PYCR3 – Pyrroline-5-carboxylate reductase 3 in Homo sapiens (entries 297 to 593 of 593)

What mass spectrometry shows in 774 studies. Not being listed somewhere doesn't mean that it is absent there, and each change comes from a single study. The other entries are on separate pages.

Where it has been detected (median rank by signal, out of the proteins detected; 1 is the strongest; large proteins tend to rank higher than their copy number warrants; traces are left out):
  skin [rank 2800 of 5000 (4 studies, 2400 to 3400)]
  breast [rank 3200 of 6600 (2 studies, 2700 to 3700)]
  SK-N-BE(2) cells [rank 3200 of 6800 (2 studies, 2500 to 4000)]
  aortic valve [rank 2500 of 3800 (1 study)]
  brain endothelial cells [rank 3700 of 8500 (1 study)]
  induced neurons [rank 3700 of 8700 (2 studies, 3400 to 4000)]
  MIA PaCa-2 cells [rank 3100 of 6100 (7 studies, 1400 to 3700)]
  22Rv1 cells [rank 2900 of 5100 (6 studies, 1300 to 5100)]
  lymphoma cell lines [rank 3800 of 9100 (1 study)]
  glioma stem cells [rank 3700 of 8500 (2 studies, 3300 to 4100)]
  U251 cells [rank 3300 of 6600 (2 studies, 3000 to 3600)]
  kidney tubular epithelial cells [rank 3900 of 9200 (1 study)]
  A375R cells [rank 3000 of 5600 (1 study)]
  GAMG cells [rank 3400 of 7000 (2 studies, 2500 to 4200)]
  epidermis of skin equivalent [rank 2400 of 3700 (1 study)]
  Kasumi-1 cells [rank 3100 of 5900 (1 study)]
  HMC3 cells [rank 3600 of 8100 (2 studies, 2600 to 4600)]
  dermal microvascular endothelial cells [rank 3300 of 6700 (2 studies, 2700 to 4000)]
  pancreatic duct-like organoids [rank 2500 of 3900 (1 study)]
  temporal lobe [rank 2500 of 3800 (1 study)]
  COR-L24 cells [rank 3800 of 8500 (1 study)]
  temporal cortex [rank 2800 of 4800 (2 studies, 2700 to 3000)]
  bone marrow stromal stem cells [rank 2500 of 3700 (1 study)]
  high-grade glioma [rank 2800 of 4600 (1 study)]
  HAP1 cells [rank 3400 of 7100 (7 studies, 2900 to 4400)]
  HL-60 cells [rank 3000 of 5300 (3 studies, 2100 to 3400)]
  dentate gyrus [rank 2900 of 4900 (1 study)]
  lung endothelial cells [rank 3800 of 8500 (1 study)]
  colorectal tumor [rank 3700 of 8000 (2 studies, 3200 to 4200)]
  blastocyst [rank 3100 of 5800 (1 study)]
  HUVEC [rank 3500 of 7300 (4 studies, 2600 to 4200)]
  granulosa cells [rank 3100 of 5700 (1 study)]
  stratum corneum [rank 2500 of 3500 (1 study)]
  pancreatic islets [rank 3200 of 5800 (2 studies, 2200 to 4100)]
  blood outgrowth endothelial cells [rank 3800 of 8300 (1 study)]
  LX-2 cells [rank 3600 of 7300 (2 studies, 3100 to 4000)]
  THP-1 macrophages [rank 3100 of 5500 (6 studies, 2200 to 4000)]
  mesenchymal stem cells [rank 3500 of 6900 (2 studies, 2600 to 4300)]
  SW480 and SW620 cells [rank 2500 of 3700 (1 study)]
  brain [rank 3000 of 5100 (3 studies, 2600 to 3200)]
  bronchial epithelial cells [rank 3100 of 5500 (1 study)]
  kidney endothelial cells [rank 3900 of 8500 (1 study)]
  HT-1080 cells [rank 3400 of 6600 (4 studies, 1700 to 5300)]
  dermal fibroblasts [rank 3200 of 5800 (6 studies, 1900 to 3500)]
  mesangial cells [rank 3500 of 6800 (1 study)]
  JeKo-1 cells [rank 3100 of 5500 (1 study)]
  BE(2)-C cells [rank 3700 of 7400 (1 study)]
  SU.86.86 cells [rank 3800 of 7900 (1 study)]
  NCI-H23 cells [rank 3300 of 6100 (2 studies, 2200 to 4400)]
  K029A cells [rank 3400 of 6300 (1 study)]
  RPTEC/TERT1 cells [rank 2700 of 4000 (1 study)]
  keratinocytes [rank 2800 of 4300 (3 studies, 2300 to 3200)]
  cerebral cortex [rank 3200 of 5500 (4 studies, 1800 to 4100)]
  PEO1 cells [rank 3400 of 6300 (1 study)]
  anterior lens capsule [rank 3200 of 5500 (1 study)]
  exocrine pancreas [rank 3500 of 6700 (1 study)]
  A549-hACE2 cells (Homo sapiens with Severe acute respiratory syndrome coronavirus 2) [rank 3500 of 6700 (1 study)]
  T-REx-293 cells [rank 3600 of 7100 (2 studies, 2500 to 4800)]
  K562 cells [rank 3300 of 6000 (14 studies, middle half 2100 to 3700)]
  dental pulp stem cells [rank 2800 of 4400 (1 study)]
  CD34+ hematopoietic stem/progenitor cells [rank 3600 of 7000 (1 study)]
  colon goblet cells [rank 3600 of 6800 (1 study)]
  Hs 578T cells [rank 3200 of 5600 (2 studies, 3100 to 3400)]
  kidney tubulointerstitium [rank 3600 of 6800 (1 study)]
  bone marrow mesenchymal stem cells [rank 2800 of 4000 (1 study)]
  substantia nigra [rank 3100 of 5000 (2 studies)]
  HMy2.C1R cells [rank 3900 of 7700 (1 study)]
  colon cancer cells [rank 3400 of 6100 (1 study)]
  MOLT-4 cells [rank 3300 of 5600 (2 studies, 3100 to 3500)]
  esophagus [rank 3400 of 5900 (2 studies, 3300 to 3500)]
  prefrontal cortex [rank 4100 of 8500 (1 study)]
  induced pluripotent stem cells [rank 3900 of 7900 (10 studies, middle half 3400 to 4400)]
  EOL-1 cells [rank 3400 of 5900 (1 study)]
  endothelial colony forming cells [rank 4000 of 8300 (1 study)]
  ML-2 cells [rank 3400 of 5800 (1 study)]
  cardiac endothelial cells [rank 4100 of 8400 (1 study)]
  SCaBER cells [rank 3300 of 5400 (1 study)]
  hESC-derived organoids [rank 3800 of 7200 (1 study)]
  A549-hACE2 cells [rank 3700 of 6700 (1 study)]
  DKFZ-BT40 cells [rank 3400 of 5600 (1 study)]
  skull bone marrow [rank 3000 of 4300 (1 study)]
  DKFZ-BT66 cells [rank 3400 of 5700 (1 study)]
  BT-549 cells [rank 3100 of 4800 (3 studies, 2300 to 3300)]
  enteroids [rank 3600 of 6300 (1 study)]
  pelvis bone marrow [rank 3400 of 5500 (1 study)]
  head and neck squamous cell carcinoma tumor [rank 4400 of 9200 (1 study)]
  PL-21 cells [rank 3500 of 5700 (1 study)]
  KBM-7 cells [rank 4000 of 7500 (1 study)]
  ovarian clear cell carcinoma cells [rank 3600 of 6100 (1 study)]
  pluripotent stem cells [rank 3400 of 5600 (1 study)]
  SNU-C5 cells (Homo sapiens with Escherichia coli) [rank 4400 of 9100 (1 study)]
  oral squamous cell carcinoma [rank 3100 of 4600 (1 study)]
  bronchial epithelial cells (Homo sapiens with Severe acute respiratory syndrome-related coronavirus) [rank 3400 of 5400 (1 study)]
  Hep3B2.1-7 cells [rank 3800 of 6600 (1 study)]
  ARPE-19 cells [rank 3800 of 6600 (2 studies, 3200 to 4400)]
  SNU-C5 cells [rank 4200 of 8000 (1 study)]
  THP-1 macrophages (Homo sapiens with Vaccinia virus) [rank 4000 of 7200 (1 study)]
  PLB-985 cells [rank 3600 of 5900 (1 study)]
  iPSC-derived astrocytes (Homo sapiens with JC polyomavirus) [rank 4100 of 7600 (1 study)]
  foreskin fibroblasts [rank 4000 of 7200 (1 study)]
  liver metastasis [rank 3900 of 7000 (1 study)]
  pericytes [rank 3800 of 6500 (1 study)]
  SW620 cells [rank 3900 of 6700 (4 studies, 2100 to 5300)]
  Caco-2 cells (Homo sapiens with Severe acute respiratory syndrome coronavirus 2) [rank 3400 of 5200 (3 studies, 2300 to 4500)]
  umbilical vein endothelial cells [rank 3700 of 6200 (2 studies, 3400 to 4000)]
  SK-N-SH cells (Homo sapiens with Severe acute respiratory syndrome coronavirus 2) [rank 3200 of 4600 (1 study)]
  embryoid bodies [rank 4000 of 7200 (1 study)]
  SH-SY5Y cells [rank 4400 of 8400 (7 studies, 3600 to 5900)]
  intestinal organoid monolayers (Homo sapiens with microbial community) [rank 3800 of 6300 (1 study)]
  pericytes (Homo sapiens with Severe acute respiratory syndrome coronavirus 2) [rank 3900 of 6500 (1 study)]
  293T cells (Homo sapiens with Severe acute respiratory syndrome coronavirus 2) [rank 4200 of 7600 (1 study)]
  pericytes (Homo sapiens with Human immunodeficiency virus 1 with Severe acute respiratory syndrome coronavirus 2) [rank 3900 of 6500 (1 study)]
  colorectal adenoma [rank 3500 of 5200 (2 studies, 3400 to 3600)]
  cortical organoids [rank 3400 of 4900 (3 studies, 2900 to 4000)]
  peripheral blood mononuclear cells [rank 3800 of 6300 (3 studies, 1600 to 4300)]
  H1299 cells [rank 4200 of 7500 (2 studies, 3900 to 4600)]
  iPSC-derived neurons [rank 4400 of 8100 (3 studies, 4000 to 4600)]
  NCI-H1568 cells [rank 4100 of 7200 (1 study)]
  Ishikawa cells [rank 4000 of 6800 (1 study)]
  SW480 cells [rank 4200 of 7400 (6 studies, 2600 to 5300)]
  kidney tubules [rank 3500 of 5000 (1 study)]
  neural progenitor cells [rank 4200 of 7300 (3 studies, 2000 to 5200)]
  293T cells [rank 4300 of 7600 (1 study)]
  tonsil [rank 3500 of 5000 (1 study)]
  iPSC-derived midbrain progenitor cells [rank 4000 of 6700 (1 study)]
  SNU-423 cells [rank 4000 of 6600 (1 study)]
  HepG2 cells [rank 4400 of 7800 (10 studies, middle half 3400 to 4600)]
  retinal pigment epithelium [rank 4200 of 7100 (1 study)]
  HFFF2 cells [rank 4100 of 6700 (1 study)]
  luminal progenitor cells [rank 3900 of 5800 (1 study)]
  iPSC-derived cardiomyocytes [rank 4700 of 8600 (2 studies, 4300 to 5200)]
  iPSC-derived endothelial cells [rank 4200 of 6700 (1 study)]
  Mono-Mac-6 cells [rank 4000 of 6000 (1 study)]
  RC-K8 cells [rank 4600 of 7800 (1 study)]
  TEX cells [rank 4200 of 6800 (1 study)]
  Huh7 cells (Homo sapiens with Severe acute respiratory syndrome coronavirus 2) [rank 4000 of 5900 (2 studies, 2900 to 5000)]
  valve interstitial cells [rank 4500 of 7600 (1 study)]
  KM12 cells [rank 4300 of 6700 (1 study)]
  MDA-MB-231-LM2 cells [rank 3900 of 5600 (1 study)]
  OV231 cells [rank 4500 of 7200 (1 study)]
  1BR3-hTERT cells [rank 4500 of 7400 (1 study)]
  pancreatic neuroendocrine neoplasm [rank 4400 of 7000 (1 study)]
  proximal tubular epithelial cells [rank 4200 of 6400 (1 study)]
  NCI-H929 cells [rank 5000 of 8500 (1 study)]
  organotypic epidermis [rank 4400 of 6700 (1 study)]
  TIG-3 cells [rank 4500 of 6700 (1 study)]
  embryonic stem cells [rank 5200 of 9000 (3 studies, 2900 to 6100)]
  GP2d cells [rank 4600 of 6700 (1 study)]
  iPSC-derived neuronal cells [rank 5000 of 7600 (1 study)]
  MEL202 R625G-DEG cells [rank 5100 of 7900 (1 study)]
  SEM cells [rank 5300 of 8100 (1 study)]
  renal proximal tubular epithelial cells [rank 5100 of 7500 (1 study)]
  renal proximal tubular epithelial cells (Homo sapiens with BK polyomavirus) [rank 5200 of 7500 (1 study)]
  HFFF-TERT fibroblasts (Homo sapiens with Human betaherpesvirus 5) [rank 5300 of 7800 (1 study)]
  Mast97 cells [rank 5700 of 8700 (1 study)]
  NALM-6 cells [rank 5600 of 8100 (1 study)]
  MAST109 cells [rank 5800 of 8700 (1 study)]
  iPSC-derived neural cells [rank 5800 of 8300 (1 study)]
  KCNR cells [rank 6000 of 8700 (1 study)]
  trophectoderm-like cells [rank 6000 of 8600 (1 study)]

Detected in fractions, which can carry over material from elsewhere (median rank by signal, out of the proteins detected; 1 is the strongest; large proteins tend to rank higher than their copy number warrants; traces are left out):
  red blood cells, membranes [rank 300 of 1100 (1 study)]
  T128 cells, cell surface [rank 520 of 2800 (1 study)]
  HEK293T cells, gel filtration complex fractions [rank 450 of 1500 (1 study)]
  IMR-90 cells, insoluble fraction [rank 1000 of 7300 (1 study)]
  LNCaP cells, extracellular vesicles [rank 790 of 3800 (1 study)]
  engineered vascular tissue, ECM-enriched extract (guanidine) [rank 1600 of 7800 (1 study)]
  metastatic melanoma tissue, extracellular vesicles [rank 1600 of 6000 (1 study)]

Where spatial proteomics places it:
  cytosol [U2OS cells, HEK293 cells, SGBS preadipocytes, iNeurons, CFBE41o- cells, A549 cells]

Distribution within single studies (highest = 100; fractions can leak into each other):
  HCC1937 cells 100, HCC1569 cells 77, SK-BR-3 cells 74, MCF7 cells 62, down to HCC1954 cells 44
  HCC1599 cells 100, HCC1937 cells 95, HCC2157 cells 95, MDA-MB-453 cells 68, down to MDA-MB-468 cells 37
  hepatocytes 100, hepatic stellate cells 82, liver sinusoidal endothelial cells 77, Kupffer cells 23
  KG-1 cells 100, OCI-AML3 cells 80, MV4-11 cells 67, OCI-AML2 cells 60, down to SET-2 cells 2
  SH-4 cells 100, A375 cells 70, RPMI-7951 cells 45, SK-MEL-3 cells 36, down to SK-MEL-1 cells 25
  Kasumi-10 cells 100, SUP-B15 cells 92, COG-LL-394h cells 90, ALL-PO cells 90, down to MOLT-16 cells 34
  TT cells 100, KYSE-270 cells 70, COR-L24 cells 49, SU.86.86 cells 43
  CAL-33 cells 100, HEK293T cells 74, SK-N-AS cells 56, Jurkat cells 45
  HLE cells 100, HuH-1 cells 83, SNU-182 cells 75, PH5CH hepatocytes 69, down to HepG2 cells 24
  MCF7 cells 100, BLM cells 70, Jurkat cells 69, NCI-H2030 cells 67, down to SK-MEL-147 cells 34
  MIA PaCa-2 cells 100, Panc 10.05 cells 59, AsPC-1 cells 56, PANC-1 cells 44, down to HPAC cells 38
  LNCaP cells 100, MCF7 cells 35, RKO cells 19, U2OS cells 16, down to HepG2 cells 2
  HLE cells 100, HuH-1 cells 83, SNU-182 cells 74, PH5CH-LTm cells 73, down to HepG2 cells 24
  NCI-H1437 cells culture medium 100, NCI-H1975 cells culture medium 35, NCI-H23 cells culture medium 28
  KURAMOCHI cells 100, OVSAHO cells 42, ES-2 cells 34, JHOC-5 cells 33, down to A2780 cells 15
  fractions of neural stem cells: cytosol 100, whole 79, nucleus 36
  K562 cells 100, NOMO-1 cells 53, MOLM-16 cells 41

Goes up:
  dBET6-resistant vs parental — human A1847 ovarian cancer cells — 2.5-fold (n=4)
  thalidomide-degrader-resistant vs parental — human A1847 ovarian cancer cells — 2.1-fold (n=4)
  7 days storage vs immediate processing, citrate tube — large extracellular vesicles isolated from blood plasma of healthy adults — quantified only in Citrate 7 d (n=3)
  prototypic OROV BeAn infection vs mock — brain organoids derived from human induced pluripotent stem cells — 1.5-fold (n=3)
  triple-negative breast tumor vs matched adjacent non-tumor tissue — surgically resected breast tissue from patients with triple-negative breast cancer — 2.6-fold (n=9)
  DZNep vs vehicle, SARS-CoV infected — primary normal human bronchial epithelial cells (NHBE) grown in culture — 1.5-fold (n=6)
  BT-549 triple-negative breast cancer cells vs non-tumorigenic MCF-10A cells — human BT-549 breast cancer cells vs human MCF-10A breast epithelial cells — 1.7-fold (n=9)
  SARS-CoV-2 infection (24 h) vs mock — human Calu-3 cells — 1.5-fold (n=3)
  colorectal cancer tumor vs adjacent normal tissue — colon tissue from colorectal cancer patients — 1.9-fold (n=45)
  cortical organoids (IDMA medium) vs undifferentiated iPSCs — 10-week cortical organoids differentiated from human induced pluripotent stem cells vs human induced pluripotent stem cells (UCLiOO017-A-1 line) — 1.6-fold (n=3)
  cortical organoids (BrainPhys medium) vs undifferentiated iPSCs — 10-week cortical organoids differentiated from human induced pluripotent stem cells vs human induced pluripotent stem cells (UCLiOO017-A-1 line) — 1.8-fold (n=3)
  Torin vs DMSO — cultured human cells (FamC set) — 1.5-fold (n=4)
  30 days of differentiation vs undifferentiated stem cells — human neocortex-derived neuroepithelial stem cell cultures — 7-fold (n=3)
  60 days of differentiation vs undifferentiated stem cells — human neocortex-derived neuroepithelial stem cell cultures — 9.3-fold (n=3)
  90 days of differentiation vs undifferentiated stem cells — human neocortex-derived neuroepithelial stem cell cultures — 11-fold (n=3)
  120 days of differentiation vs undifferentiated stem cells — human neocortex-derived neuroepithelial stem cell cultures — 1.8-fold (n=2)
  rosiglitazone vs solvent control — adipocytes differentiated in culture from stromal vascular fraction cells of human subcutaneous adipose tissue — 1.6-fold (n=7)
  invasive carcinoma vs FOXJ1-negative epithelium — laser-microdissected epithelial cells from human fallopian tube lesions and high-grade serous carcinoma — 1.7-fold (n=6)
  ADAM12S overexpression vs ZsGreen control — human H1688 small cell lung cancer cells stably expressing ZsGreen — 2.1-fold (n=3)
  Inflachromene (5 days) vs untreated — proliferative early-passage human IMR90 lung fibroblasts — 2-fold (n=3)
  day 4 vs day 0 of neuronal differentiation — H9 human embryonic stem cells differentiating into induced neurons by NGN2 induction — 1.3-fold (n=2)
  day 8 vs day 0 of neuronal differentiation — H9 human embryonic stem cells differentiating into induced neurons by NGN2 induction — 1.3-fold (n=2)
  chronic BRAF-inhibitor resistant vs parental, both DMSO-treated — human K029A melanoma cells — 3.2-fold (n=3)
  MALAT1 knockdown vs negative control — human LM3 hepatocellular carcinoma cells — 1.8-fold (n=3)
  LNCaP prostate cancer cells vs benign RWPE-1 cells, both in MEM — human LNCaP prostate cancer cells vs human RWPE-1 benign prostate epithelial cells — 4-fold (n=3)
  ruxolitinib vs untreated, both in hypoxia (1% O2) — mitochondria isolated from human MCF-7 cells — 1.7-fold
  tamoxifen-resistant (TAMR) vs parental, both serum-starved and unstimulated — human MCF7 breast cancer cells — 1.6-fold (n=3)
  formalin-fixed paraffin-embedded vs fresh frozen preservation — WHO grade I meningioma tumour tissue from patients — 1.6-fold (n=8)
  PC3 prostate cancer cells vs benign RWPE-1 cells, both in MEM — human PC3 prostate cancer cells vs human RWPE-1 benign prostate epithelial cells — 1.7-fold (n=3)
  FT671 vs DMSO, undifferentiated — human SH-SY5Y neuroblastoma cells — 1.5-fold (n=3)
  MZ1-resistant vs parental — human SUM159 breast cancer cells — 1.6-fold (n=4)
  etoposide-resistant WERI-ETOR vs parental WERI-RB1 — human WERI-RB1 retinoblastoma cells — 2.2-fold (n=5)

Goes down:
  ITM2B knockdown vs control — migrasomes purified from human 786-O renal carcinoma cells — 1.5-fold (n=3)
  influenza A virus infection (18 h) vs mock — human A549 cells — 1.7-fold (n=3)
  EBV infection (2 days) vs uninfected — primary B cells isolated from human peripheral blood and cultured — 1.5-fold (n=3)
  EBV infection (4 days) vs uninfected — primary B cells isolated from human peripheral blood and cultured — 2.7-fold (n=3)
  EBV infection (7 days) vs uninfected — primary B cells isolated from human peripheral blood and cultured — 3.6-fold (n=3)
  EBV infection (14 days) vs uninfected — primary B cells isolated from human peripheral blood and cultured — 3.5-fold (n=3)
  EBV infection (28 days) vs uninfected — primary B cells isolated from human peripheral blood and cultured — 2.9-fold (n=3)
  24 h after induction vs uninduced, both DMSO vehicle — chromatin fraction of human BLaER1 cells — 2-fold (n=3)
  96 h after BCR stimulation vs before stimulation — primary chronic lymphocytic leukemia B cells from peripheral blood of patients, cultured ex vivo — 1.6-fold (n=6)
  3D bioreactor vs 2D plate culture, exomeres — conditioned medium of human DiFi colorectal cancer cells — quantified only in Exomere 2D (n=3)
  AAV5 triple transfection (72 h) vs mock transfection — human FreeStyle 293-F (HEK293) suspension cells — 1.5-fold (n=3)
  COX6B1 knockout vs wild type — human HEK293 cells — 1.6-fold (n=3)
  ATP5F1B knockout vs wild type — human HEK293 cells — 1.6-fold (n=3)
  SDHA knockout vs control — human HEK293 cells — 1.7-fold (n=3)
  ATPAF1, ATPAF2 and FMC1 triple knockout vs wild type — mitoplasts from human HEK293 cells — 1.9-fold (n=2)
  chronic heat stress 39 °C for 1 day vs 37 °C, wild type — human HEK293T cells — 2-fold (n=3)
  chronic heat stress 39 °C for 4 days vs 37 °C, wild type — human HEK293T cells — 1.7-fold (n=3)
  chronic heat stress 39 °C for 4 days vs 37 °C, Hsp90α knockout — human HEK293T cells — 1.8-fold (n=3)
  chronic heat stress 39 °C for 4 days vs 37 °C, Hsp90β knockout — human HEK293T cells — 1.7-fold (n=3)
  HCMV infection (48 h) vs mock, in wild-type cells — human HFF-1 foreskin fibroblasts — 1.7-fold (n=4)
  HCMV infection (72 h) vs mock, in wild-type cells — human HFF-1 foreskin fibroblasts — 1.8-fold (n=4)
  HCMV infection (48 h) vs mock, in ZAP knockout cells — human HFF-1 foreskin fibroblasts — 1.5-fold (n=4)
  iPSC 201B7 vs parental dermal fibroblasts — human induced pluripotent stem cells 201B7 vs human dermal fibroblasts HDF1388 in culture — 2.2-fold (n=3)
  day 60 vs day 5 of maturation, cTnC D65A mutant — human iPSC-derived cardiomyocytes — quantified only in D65A day 5 (n=3)
  day 21 of neuronal differentiation vs undifferentiated iPSCs — human KOLF2.1J iPSCs differentiated into neurons in culture — 1.7-fold (n=5)
  day 7 of differentiation vs day 0 iPSCs — human Ff-I01 iPSCs differentiated into hepatocyte-like cells in 2D culture — 2.2-fold (n=3)
  day 9 of differentiation vs day 0 iPSCs — human Ff-I01 iPSCs differentiated into hepatocyte-like cells in 2D culture — 1.9-fold (n=3)
  day 11 of differentiation vs day 0 iPSCs — human Ff-I01 iPSCs differentiated into hepatocyte-like cells in 2D culture — 2.2-fold (n=3)
  day 13 of differentiation vs day 0 iPSCs — human Ff-I01 iPSCs differentiated into hepatocyte-like cells in 2D culture — 2.3-fold (n=3); this study has 2 more such comparisons
  basal-out suspension culture vs Matrigel culture, both in differentiation medium for 6 days — human jejunal enteroids derived from adult stem cells — 2.6-fold (n=4)
  apical-out suspension culture vs Matrigel culture, both in differentiation medium for 6 days — human jejunal enteroids derived from adult stem cells — 3.7-fold (n=4)
  doxycycline-induced expanded PABPN1 (Ala16) vs vehicle — cytosolic fraction of human MB135 myoblasts with inducible PABPN1 Ala16 — 2.1-fold (n=3)
  palbociclib (7 days) vs DMSO — serum-free culture medium of human MDA-MB-231 breast cancer cells — 1.3-fold (n=3)
  doxycycline-induced EWSR1-FLI1 knockdown vs untreated — human MHH-ES-1 Ewing sarcoma cells with doxycycline-inducible EWSR1-FLI1 shRNA — 2-fold (n=3)
  500 nM brequinar (7 days) vs DMSO — human PaTu-8902 pancreatic cancer cells — 1.4-fold (n=3)
  5 uM brequinar (7 days) vs DMSO — human PaTu-8902 pancreatic cancer cells — 1.4-fold (n=3)
  miR-143 mimic vs scrambled control miRNA — primary human retinal endothelial cells — 1.6-fold (n=4)
  differentiated vs undifferentiated, wild type — human SH-SY5Y neuroblastoma cells — quantified only in Undiff WT (n=3)
  retinoic acid in 3% FBS for 6 days vs undifferentiated — human SH-SY5Y neuroblastoma cells — 5.6-fold (n=3)
  hypoxia vs normoxia, both at pH 7.4 — human SW1222 colorectal cancer cells — 1.6-fold (n=3)
  39 °C vs 37 °C in non-silencing control cells — human U-2 OS osteosarcoma cells — quantified only in control 37 °C (n=4)
  TBXT-inhibiting DARPin D4 vs control DARPin E3_5, both with non-targeting sgRNA — human UM-Chor1 chordoma cells expressing Cas9 — 1.6-fold (n=3)

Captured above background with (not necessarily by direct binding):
  FLAG-AK2 pull-down vs empty vector pull-down, both SDA crosslinked in cells — anti-FLAG pull-downs from human 293 cells transfected with FLAG-AK2 vs anti-FLAG pull-downs from human 293 cells transfected with empty vector — 2.3-fold (n=3)
  GST-Spike tail (1237-1273) pull-down vs GST alone — glutathione-Sepharose pull-downs from human 293T cell lysate — quantified only in Full tail (n=3)
  StcE E447D pull-down vs unenriched lysate — StcE E447D mucin pull-downs from human Capan-2 pancreatic cancer cell lysate vs human Capan-2 pancreatic cancer cell lysate — 92-fold (n=3)
  anti-HUWE1 pull-down vs IgG control, in HUWE1-WT cells — immunoprecipitates from human HCT116 cells — 2.2-fold (n=3)
  GFP-MGF360-21R pull-down vs GFP alone — anti-GFP pull-downs from human HEK293 cells infected with ASFV — quantified only in MGF360-21R (n=3)
  RAB5C-SAMM50 split-TurboID vs SAMM50 C-terminal half alone, steady state — streptavidin pull-downs of biotinylated proteins from human HEK293 cells expressing split-TurboID constructs — quantified only in RAB5C-SAMM50 split (n=3)
  BirA*-LSD1 pull-down vs BirA*-NLS — streptavidin pull-downs from human HEK293T cells transiently expressing BirA* fusion proteins — 2.9-fold (n=3)
  HDAC1-BirA* pull-down vs BirA*-NLS — streptavidin pull-downs from human HEK293T cells transiently expressing BirA* fusion proteins — 2.5-fold (n=3)
  BirA*-CoREST1 pull-down vs BirA*-NLS — streptavidin pull-downs from human HEK293T cells transiently expressing BirA* fusion proteins — 2.6-fold (n=3)
  BirA*-PHF21A pull-down vs BirA*-NLS — streptavidin pull-downs from human HEK293T cells transiently expressing BirA* fusion proteins — 3.3-fold (n=3)
  HA-NS1 (F103/M106, G184) pull-down vs untransfected control — anti-HA pull-downs from human HEK293T cells — 6.1-fold (n=4)
  full-length HA-NS1 (PR8, S103/I106, G184) pull-down vs untransfected control — anti-HA pull-downs from human HEK293T cells — 2.6-fold (n=4)
  HA-PRRC2B long pull-down vs HA-mCherry control — anti-HA pull-downs from human HEK293T cells transiently expressing HA-tagged proteins — quantified only in PRRC2B long (n=4)
  Flag-p62 pull-down vs empty vector pull-down — anti-Flag pull-downs from human HEK293T cells — 6.7-fold (n=3)
  AKAP2 pull-down vs empty vector pull-down — Strep-Tactin pull-downs from human HEK293T cells — 8.1-fold (n=3)
  NUDT5-3xFlag pull-down vs untagged control pull-down — anti-FLAG pull-downs from human HEK293T cells — 42-fold (n=3, technical repeats)
  NUDT5 Y74F-3xFlag pull-down vs untagged control pull-down — anti-FLAG pull-downs from human HEK293T cells — 45-fold (n=3, technical repeats)
  StcE E447D pull-down vs unenriched lysate — StcE E447D mucin pull-downs from human K562 leukemia cell lysate vs human K562 leukemia cell lysate — 22-fold (n=3)
  HA-AURORA A pull-down vs empty vector control — anti-HA immunoprecipitates from thymidine-synchronized S-phase human MV4-11 cells — quantified only in AURKA bait (n=2)
  StcE E447D pull-down vs unenriched lysate — StcE E447D mucin pull-downs from human OVCAR-3 ovarian cancer cell lysate vs human OVCAR-3 ovarian cancer cell lysate — 22-fold (n=3)
  endocytosed biotinylated capture vs control capture, hypoxia — streptavidin pull-downs from patient-derived glioblastoma culture U3017MG — quantified only in Endocytosed hypoxia (n=3)
  miniTurbo-mCherry-p62 proximity labelling vs mCherry-p62 without miniTurbo — streptavidin pull-downs of biotinylated proteins from human RPE1 cells stably expressing mCherry-p62 — 2.4-fold (n=4)
  StcE E447D pull-down vs unenriched lysate — StcE E447D mucin pull-downs from human SK-BR-3 breast cancer cell lysate vs human SK-BR-3 breast cancer cell lysate — 130-fold (n=3)
  Flag-Tet2CD pull-down vs empty vector pull-down — anti-FLAG pull-downs from human SW620 colon cancer cells — quantified only in SW620 Tet2CD (n=3, technical repeats)

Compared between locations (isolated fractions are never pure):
  cultured fibroblasts vs cultured keratinocytes — Homo sapiens — 3.1-fold higher (n=5)
  supermeres vs extracellular vesicle pellet, 2D culture — conditioned medium of human DiFi colorectal cancer cells — quantified only in EV pellet 2D (n=3)
  exomeres vs extracellular vesicle pellet, 3D culture — conditioned medium of human DiFi colorectal cancer cells — quantified only in EV pellet 3D (n=3)
  supermeres vs extracellular vesicle pellet, 3D culture — conditioned medium of human DiFi colorectal cancer cells — quantified only in EV pellet 3D (n=3)
  foreskin fibroblasts vs H9 embryonic stem cells — Homo sapiens — 1.5-fold higher (n=3)
  foreskin fibroblasts vs HS980 embryonic stem cells — Homo sapiens — 1.4-fold higher (n=3)
  nuclear fraction vs cytoplasmic fraction — Homo sapiens HEK293F cells — 2.1-fold lower (n=4)
  HepG2 cells vs PH5CH hepatocytes — Homo sapiens — 2.7-fold lower (n=3)
  hiPS cells vs HEK293 cells, both carrying inducible KRAB-dCas9 — Homo sapiens — 2.4-fold lower (n=3)
  KURAMOCHI vs OVSAHO cells — Homo sapiens — 2.4-fold higher (n=6)
  KURAMOCHI vs NIHOVCAR3 cells — Homo sapiens — 3.3-fold higher (n=6)
  KURAMOCHI vs CAOV3 cells — Homo sapiens — 3.6-fold higher (n=6)
  nucleus vs whole cell input — human neural stem cells — 2-fold lower (n=4)
  nucleus vs cytosol — human neural stem cells — 2.7-fold lower (n=4)